Title: Proximity labelling of dsRNA-binding-deficient ADAR1 p150 versus GFP in human 293 cells transfected with poly(I:C)

ADAR1 p150 is the cytoplasmic, interferon-inducible isoform of an enzyme that deaminates adenosine to inosine in double-stranded RNA. This bait carries EAA mutations in its dsRNA-binding domains, which abolish dsRNA binding, and is fused to the biotin ligase BirA so that nearby proteins in Flp-In T-REx 293 cells become biotinylated. Cells were transfected with high-molecular-weight poly(I:C) to mimic viral dsRNA. Streptavidin-captured proteins were compared with those of a BirA-GFP control treated alike.

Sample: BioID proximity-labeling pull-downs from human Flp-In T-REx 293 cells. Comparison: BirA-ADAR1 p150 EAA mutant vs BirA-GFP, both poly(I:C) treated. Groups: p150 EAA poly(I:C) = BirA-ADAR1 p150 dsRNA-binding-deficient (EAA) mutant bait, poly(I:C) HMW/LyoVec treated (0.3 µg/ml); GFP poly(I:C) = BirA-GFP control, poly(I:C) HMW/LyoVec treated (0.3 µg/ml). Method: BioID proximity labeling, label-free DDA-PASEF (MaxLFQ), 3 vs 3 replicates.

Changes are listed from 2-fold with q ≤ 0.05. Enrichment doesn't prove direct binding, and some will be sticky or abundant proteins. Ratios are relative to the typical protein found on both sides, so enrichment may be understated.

Of 747 proteins tested, 53 were enriched.

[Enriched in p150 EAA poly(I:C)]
Gene	Description	Factor	Consistent replicates	q
ADAR	Double-stranded RNA-specific adenosine deaminase	94×	3/3	1e-06
FAM120A	Constitutive coactivator of PPAR-gamma-like protein 1	4.8×	3/3	2e-05
TFCP2	Alpha-globin transcription factor CP2	4.5×	3/3	8e-06
TNRC6A	Trinucleotide repeat-containing gene 6A protein	4.3×	3/3	0.0001
LSM14A	Protein LSM14 homolog A	4.1×	3/3	8e-06
YTHDF2	YTH domain-containing family protein 2	4×	3/3	1e-05
IGF2BP1	Insulin-like growth factor 2 mRNA-binding protein 1	4×	3/3	1e-05
SYNCRIP	Heterogeneous nuclear ribonucleoprotein Q	3.3×	3/3	1e-05
SLC25A6	ADP/ATP translocase 3	3.2×	3/3	0.0004
DVL2	Segment polarity protein dishevelled homolog DVL-2	3.1×	3/3	0.0001
CSDE1	Cold shock domain-containing protein E1	3×	3/3	0.0001
RC3H2	Roquin-2	2.9×	3/3	0.0001
XRN1	5'-3' exoribonuclease 1	2.8×	3/3	0.004
TNRC6B	Trinucleotide repeat-containing gene 6B protein	2.8×	3/3	0.0002
APC	Adenomatous polyposis coli protein	2.7×	3/3	0.0001
UBAP2L	Ubiquitin-associated protein 2-like	2.7×	3/3	0.0002
EIF4ENIF1	Eukaryotic translation initiation factor 4E transporter	2.7×	3/3	9e-05
PRRC2A	Protein PRRC2A	2.6×	3/3	0.0001
DVL3	Segment polarity protein dishevelled homolog DVL-3	2.5×	3/3	0.0006
DHX9	ATP-dependent RNA helicase A	2.5×	3/3	0.002
MAPRE1	Microtubule-associated protein RP/EB family member 1	2.5×	3/3	0.0001
PRRC2B	Protein PRRC2B	2.5×	3/3	0.0004
SEC16A	Protein transport protein Sec16A	2.4×	3/3	9e-05
IPO7	Importin-7	2.4×	3/3	9e-05
ATXN2	Ataxin-2	2.2×	3/3	0.0001
DDX3X	ATP-dependent RNA helicase DDX3X	2.2×	3/3	0.0009
UPF1	Regulator of nonsense transcripts 1	2.2×	3/3	0.02
PEX5	Peroxisomal targeting signal 1 receptor	2.1×	3/3	0.0009
ANKHD1	Ankyrin repeat and KH domain-containing protein 1	2×	3/3	0.0005
STAU1	Double-stranded RNA-binding protein Staufen homolog 1	2×	3/3	0.0009
UBAP2	Ubiquitin-associated protein 2	2×	3/3	0.0004
PABPC1	Polyadenylate-binding protein 1	2×	3/3	0.0002

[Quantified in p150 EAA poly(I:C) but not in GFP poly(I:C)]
Gene	Protein	Replicates detected
SMG7	Nonsense-mediated mRNA decay factor SMG7	3/3
MYO1C	Unconventional myosin-Ic	3/3
RBMS1	RNA-binding motif, single-stranded-interacting protein 1	3/3
KANK2	KN motif and ankyrin repeat domain-containing protein 2	3/3
LARP4B	La-related protein 4B	3/3
NIN	Ninein	3/3
YTHDF3	YTH domain-containing family protein 3	3/3
LZTS2	Leucine zipper putative tumor suppressor 2	3/3
CEP85	Centrosomal protein of 85 kDa	3/3
CEP152	Centrosomal protein of 152 kDa	3/3
FXR2	RNA-binding protein FXR2	3/3
STAU2	Double-stranded RNA-binding protein Staufen homolog 2	3/3
ALG13	UDP-N-acetylglucosamine transferase subunit ALG13	3/3
MEX3A	RNA-binding protein MEX3A	3/3
HACD3	Very-long-chain (3R)-3-hydroxyacyl-CoA dehydratase 3	3/3
STT3A	Dolichyl-diphosphooligosaccharide--protein glycosyltransferase subunit STT3A	3/3
HOOK1	Protein Hook homolog 1	3/3
RC3H1	Roquin-1	3/3
FAM120C	Constitutive coactivator of PPAR-gamma-like protein 2	3/3
YTHDF1	YTH domain-containing family protein 1	3/3
MAGED1	Melanoma-associated antigen D1	3/3

The neighbours include many mRNA decay and silencing factors: TNRC6A, TNRC6B, LSM14A, EIF4ENIF1, XRN1, UPF1, SMG7, the m6A readers YTHDF2 and YTHDF3, and the dsRNA-binding STAU2. The mutant also lies close to the Wnt pathway proteins DVL2, DVL3 and APC and to the centrosomal proteins NIN, CEP85 and CEP152. Because the bait is deficient in dsRNA binding, these contacts are less likely to be bridged by dsRNA, although p150 retains its Z-RNA-binding Zα domain. Proximity labelling does not show direct binding.